## LOC123111042 (4-coumarate--CoA ligase), Triticum aestivum

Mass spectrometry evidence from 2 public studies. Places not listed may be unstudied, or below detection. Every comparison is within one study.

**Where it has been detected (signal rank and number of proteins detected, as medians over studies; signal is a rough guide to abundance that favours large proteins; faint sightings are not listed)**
- leaf  rank 1600 of 4100 (1 study)
- root  rank 2500 of 6100 (1 study)

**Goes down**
- drought (20% PEG-6000, 8 days) vs control [leaves of hydroponically grown wheat seedlings (cultivar Leningradskaya 6)]: 1.3× (n=3)